sup-17 (Disintegrin and metalloproteinase domain-containing protein 10 homolog) in Caenorhabditis elegans

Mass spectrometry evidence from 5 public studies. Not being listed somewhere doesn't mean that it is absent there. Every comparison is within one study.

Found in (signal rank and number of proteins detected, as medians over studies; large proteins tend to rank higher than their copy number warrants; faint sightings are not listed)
  young adult [rank 2600 of 5400 (1 study)]
  whole animal [rank 3500 of 5500 (2 studies, 3100 to 4000)]

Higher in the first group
  adult day 12 vs adult day 2, both control RNAi [whole adult Caenorhabditis elegans worms fed E. coli HT115]: 2x (n=5)

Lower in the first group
  tif-1A RNAi vs control RNAi at adult day 12 [whole adult Caenorhabditis elegans worms fed E. coli HT115]: 1.8x (n=5)
  metformin (100 mM) vs untreated, in wild-type worms [whole wild-type Caenorhabditis elegans worms grown on E. coli]: 1.5x (n=3)